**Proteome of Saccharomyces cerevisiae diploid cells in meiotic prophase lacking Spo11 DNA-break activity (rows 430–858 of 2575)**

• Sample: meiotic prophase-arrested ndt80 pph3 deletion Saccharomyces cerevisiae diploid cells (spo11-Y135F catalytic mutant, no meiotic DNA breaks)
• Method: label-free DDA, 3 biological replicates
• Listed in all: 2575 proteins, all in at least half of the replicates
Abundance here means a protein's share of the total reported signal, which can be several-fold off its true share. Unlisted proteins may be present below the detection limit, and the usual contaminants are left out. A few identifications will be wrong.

430. HHT1; 0.043%
431. GCV1; 0.043%
432. COX5A; 0.042%
433. RPL38; 0.042%
434. SRP1; 0.042%
435. OM14; 0.041%
436. GUK1; 0.041%
437. ARG4; 0.041%
438. RAD23; 0.041%
439. YOL057W; 0.041%
440. ABP1; 0.041%
441. TIF5; 0.041%
442. SER3; 0.041%
443. RNR2; 0.041%
444. ATP16; 0.041%
445. NAP1; 0.041%
446. SUI2; 0.04%
447. CDC60; 0.04%
448. ILS1; 0.04%
449. PRE10; 0.039%
450. SCS2; 0.039%
451. NQM1; 0.039%
452. TRR1; 0.039%
453. CPR6; 0.039%
454. RNA1; 0.039%
455. YDJ1; 0.039%
456. COP1; 0.039%
457. RKI1; 0.038%
458. TIM11; 0.038%
459. BDH1; 0.038%
460. SMT3; 0.038%
461. RNR4; 0.038%
462. SPE3; 0.038%
463. ASN2; 0.038%
464. SEC13; 0.038%
465. RPL16B; 0.038%
466. LEU4; 0.037%
467. SIS1; 0.037%
468. PRE1; 0.037%
469. FET5; 0.037%
470. GSY1; 0.036%
471. YBR085C-A; 0.036%
472. CPR3; 0.036%
473. SEC26; 0.036%
474. RGI1; 0.036%
475. DBP5; 0.036%
476. MTC1; 0.036%
477. FUN12; 0.036%
478. SPO22; 0.036%
479. NIP1; 0.035%
480. NUS1; 0.035%
481. ARO4; 0.035%
482. PHO88; 0.035%
483. APA1; 0.035%
484. GSY2; 0.035%
485. APE4; 0.035%
486. TPD3; 0.034%
487. HMF1; 0.034%
488. PDX1; 0.034%
489. FRS2; 0.034%
490. CYB2; 0.034%
491. ECM11; 0.034%
492. ARP3; 0.034%
493. RPL8B; 0.034%
494. ZUO1; 0.033%
495. HCR1; 0.033%
496. SEC14; 0.033%
497. KAP95; 0.033%
498. CCT2; 0.033%
499. MND1; 0.033%
500. MNP1; 0.033%
501. SNU13; 0.033%
502. CMD1; 0.033%
503. NEW1; 0.033%
504. NDE2; 0.033%
505. PHB1; 0.033%
506. ILV6; 0.033%
507. SHM1; 0.033%
508. RED1; 0.032%
509. MAM33; 0.032%
510. TRA1; 0.032%
511. GCY1; 0.032%
512. TYS1; 0.032%
513. CCT3; 0.032%
514. YHR020W; 0.032%
515. RPL6A; 0.032%
516. SUP35; 0.032%
517. RGI2; 0.031%
518. COX13; 0.031%
519. RPS28A/RPS28B; 0.031%
520. CDC28; 0.031%
521. CCT4; 0.031%
522. RPS29A; 0.031%
523. BBC1; 0.031%
524. TPI1; 0.031%
525. POL30; 0.031%
526. LAP2; 0.031%
527. NTH1; 0.031%
528. PRE8; 0.031%
529. LYS20; 0.03%
530. ATP20; 0.03%
531. RSP5; 0.03%
532. SDS24; 0.03%
533. DEF1; 0.03%
534. TFS1; 0.03%
535. ADE16; 0.03%
536. ATP15; 0.029%
537. SAM1; 0.029%
538. GCN1; 0.029%
539. SMC1; 0.029%
540. BMH1; 0.029%
541. RCN2; 0.029%
542. YMR090W; 0.029%
543. YMR315W; 0.029%
544. YMR099C; 0.029%
545. CCT7; 0.029%
546. RPN10; 0.028%
547. TIF3; 0.028%
548. VPH1; 0.028%
549. ECM33; 0.028%
550. CDC3; 0.028%
551. YHM2; 0.028%
552. MEK1; 0.028%
553. AIP1; 0.028%
554. ALD2; 0.028%
555. NTF2; 0.028%
556. INH1; 0.028%
557. SBA1; 0.027%
558. GPD2; 0.027%
559. ARO3; 0.027%
560. ZTA1; 0.027%
561. SUP45; 0.027%
562. NNR1; 0.027%
563. SFB2; 0.027%
564. GLR1; 0.027%
565. TKL2; 0.027%
566. EGD1; 0.027%
567. MET7; 0.027%
568. VMA5; 0.027%
569. ARO8; 0.026%
570. ARE2; 0.026%
571. CRM1; 0.026%
572. GIS2; 0.026%
573. SEC18; 0.026%
574. DCS2; 0.026%
575. SCC2; 0.026%
576. AGX1; 0.026%
577. GLN4; 0.026%
578. HEM2; 0.026%
579. RNP1; 0.026%
580. SUI1; 0.026%
581. AHA1; 0.025%
582. KES1; 0.025%
583. RVB2; 0.025%
584. SPT16; 0.025%
585. NOP1; 0.025%
586. PEX25; 0.025%
587. YPK1; 0.025%
588. EMI2; 0.025%
589. PRE7; 0.025%
590. SUC2; 0.025%
591. PUB1; 0.025%
592. YPL225W; 0.025%
593. HSP26; 0.025%
594. ECM21; 0.025%
595. CPR5; 0.025%
596. RPL43B/RPL43A; 0.025%
597. PHB2; 0.025%
598. YKR018C; 0.025%
599. GAS1; 0.025%
600. HMG1; 0.025%
601. MLC1; 0.025%
602. CPS1; 0.025%
603. PFY1; 0.025%
604. ADE4; 0.024%
605. ARP2; 0.024%
606. RPN11; 0.024%
607. ERG9; 0.024%
608. YKT6; 0.024%
609. RLI1; 0.024%
610. PRC1; 0.024%
611. KIN2; 0.024%
612. CCT5; 0.024%
613. FUR1; 0.024%
614. QCR10; 0.024%
615. AIM45; 0.024%
616. SKP1; 0.023%
617. ARC35; 0.023%
618. DHH1; 0.023%
619. RRP5; 0.023%
620. PRE3; 0.023%
621. SLK19; 0.023%
622. RIM1; 0.023%
623. AIM17; 0.023%
624. PRT1; 0.023%
625. SEC17; 0.023%
626. TCP1; 0.023%
627. RPL22A; 0.023%
628. TPS2; 0.023%
629. STE24; 0.023%
630. SEC4; 0.023%
631. YRB1; 0.023%
632. SRT1; 0.023%
633. HEM13; 0.022%
634. DDI1; 0.022%
635. SEC63; 0.022%
636. MDY2; 0.022%
637. CDC12; 0.022%
638. YNL195C; 0.022%
639. CCT6; 0.022%
640. VTC3; 0.022%
641. RFA2; 0.022%
642. NFS1; 0.022%
643. RVB1; 0.022%
644. GCV3; 0.021%
645. VMA10; 0.021%
646. NPL4; 0.021%
647. DPL1; 0.021%
648. AYR1; 0.021%
649. POM33; 0.021%
650. ERG26; 0.021%
651. TOM40; 0.021%
652. UBC1; 0.021%
653. VMA6; 0.021%
654. RTC3; 0.021%
655. PRE4; 0.021%
656. YNR034W-A; 0.021%
657. PDX3; 0.021%
658. AAP1; 0.021%
659. SFA1; 0.021%
660. TUP1; 0.02%
661. SDH3; 0.02%
662. UBP15; 0.02%
663. SEC61; 0.02%
664. GRX5; 0.02%
665. SUI3; 0.02%
666. SHE10; 0.02%
667. GDE1; 0.02%
668. QCR6; 0.02%
669. PEX11; 0.02%
670. ILV2; 0.02%
671. VAC8; 0.02%
672. GMC2; 0.02%
673. SLA2; 0.02%
674. MCK1; 0.02%
675. IRC24; 0.02%
676. HTS1; 0.02%
677. URA5; 0.02%
678. PYP1; 0.02%
679. YPR1; 0.02%
680. PRE2; 0.02%
681. ECM14; 0.02%
682. FPR3; 0.02%
683. PSP1; 0.019%
684. YBR056W; 0.019%
685. NCE103; 0.019%
686. IRR1; 0.019%
687. RPS29B; 0.019%
688. PDS5; 0.019%
689. CLC1; 0.019%
690. TIF34; 0.019%
691. TRP3; 0.019%
692. DSK2; 0.019%
693. ARO9; 0.019%
694. NDE1; 0.019%
695. RHO1; 0.019%
696. IRC7; 0.019%
697. SOL2; 0.018%
698. SHP1; 0.018%
699. SPF1; 0.018%
700. CAB2; 0.018%
701. RPP1B; 0.018%, found in 2 of 3
702. IME2; 0.018%
703. RDI1; 0.018%
704. ATG8; 0.018%
705. SAC1; 0.018%
706. ILV1; 0.018%
707. GPT2; 0.018%
708. SDS22; 0.017%
709. YME2; 0.017%
710. AIM9; 0.017%
711. RPA190; 0.017%
712. ARC15; 0.017%
713. GLO1; 0.017%
714. NCL1; 0.017%
715. TOP2; 0.017%
716. LYS12; 0.017%
717. CDC53; 0.017%
718. RPN13; 0.017%
719. APD1; 0.017%
720. YPT1; 0.017%
721. GOR1; 0.017%
722. CIR1; 0.017%
723. MIC19; 0.017%
724. RET2; 0.017%
725. COX15; 0.016%
726. NHP6B; 0.016%
727. YNL247W; 0.016%
728. PHO8; 0.016%
729. CBF5; 0.016%
730. RPE1; 0.016%
731. SCD6; 0.016%
732. STO1; 0.016%
733. IDI1; 0.016%
734. SAF1; 0.016%
735. CDC10; 0.016%
736. GAD1; 0.016%
737. NUP2; 0.016%
738. NSR1; 0.016%
739. YPR127W; 0.016%
740. BCH1; 0.016%
741. LYS2; 0.016%
742. TIF6; 0.016%
743. ALO1; 0.016%
744. ATP18; 0.016%
745. SWH1; 0.016%
746. RPS30B/RPS30A; 0.016%
747. YMR31; 0.016%
748. HPT1; 0.016%
749. GPA2; 0.016%
750. PRO2; 0.015%
751. RVS161; 0.015%
752. WBP1; 0.015%
753. YCP4; 0.015%
754. LIA1; 0.015%
755. RVS167; 0.015%
756. OSM1; 0.015%
757. TOM1; 0.015%
758. SFM1; 0.015%
759. MTD1; 0.015%
760. GLT1; 0.015%
761. MEF1; 0.015%
762. PMC1; 0.015%
763. MIC10; 0.015%
764. MKT1; 0.015%
765. NAT1; 0.015%
766. GUT1; 0.015%
767. CRN1; 0.015%
768. PAN1; 0.015%
769. PUP3; 0.015%
770. BNA5; 0.015%
771. MSS116; 0.015%
772. CWP1; 0.015%
773. TUM1; 0.014%
774. YDL124W; 0.014%
775. YPR148C; 0.014%
776. SAM50; 0.014%
777. RNQ1; 0.014%
778. TOM22; 0.014%
779. AIM41; 0.014%
780. YMR027W; 0.014%
781. SDH4; 0.014%
782. YME1; 0.014%
783. LSB3; 0.014%
784. YPL113C; 0.014%
785. SNF7; 0.014%
786. YJL068C; 0.014%
787. SYP1; 0.014%
788. RPO21; 0.014%
789. CUE5; 0.014%
790. YOL153C; 0.014%
791. YNR021W; 0.014%
792. MDJ1; 0.014%
793. ARC40; 0.014%
794. XRN1; 0.014%
795. DYS1; 0.014%
796. FMP52; 0.014%
797. MES1; 0.014%
798. POB3; 0.014%
799. YOP1; 0.014%
800. ECM29; 0.014%
801. COX1; 0.013%
802. CDC39; 0.013%
803. REB1; 0.013%
804. PRS3; 0.013%
805. TIM23; 0.013%
806. PHO81; 0.013%
807. RPL37A; 0.013%
808. UBC13; 0.013%
809. YGR054W; 0.013%
810. PMT1; 0.013%
811. CMK2; 0.013%
812. MMS2; 0.013%
813. TPK2; 0.013%
814. LHS1; 0.013%
815. SDS23; 0.013%
816. NAB3; 0.013%
817. LYS1; 0.013%
818. MIA40; 0.013%
819. HEK2; 0.013%
820. RPL39; 0.013%
821. OTU1; 0.013%
822. ARC19; 0.013%
823. CAP2; 0.013%
824. MGE1; 0.013%
825. HIS7; 0.013%
826. YNL208W; 0.013%
827. VNX1; 0.013%
828. ACP1; 0.013%
829. RDL2; 0.013%
830. SNX4; 0.012%
831. RAD51; 0.012%
832. ARO2; 0.012%
833. EXG1; 0.012%
834. MPM1; 0.012%
835. TCB3; 0.012%
836. YLH47; 0.012%
837. FRA1; 0.012%
838. GLN1; 0.012%
839. RPC40; 0.012%
840. PRS5; 0.012%
841. UGA2; 0.012%
842. TIM44; 0.012%
843. HRP1; 0.012%
844. MYO2; 0.012%
845. PIM1; 0.012%
846. GPP2; 0.012%
847. APT1; 0.012%
848. ILV3; 0.012%
849. HEM15; 0.012%
850. SEC7; 0.012%
851. NOP2; 0.012%
852. ATG7; 0.012%
853. ARG8; 0.012%
854. GTT1; 0.012%
855. YNL115C; 0.012%
856. CKI1; 0.012%
857. GGA2; 0.012%
858. BAT1; 0.012%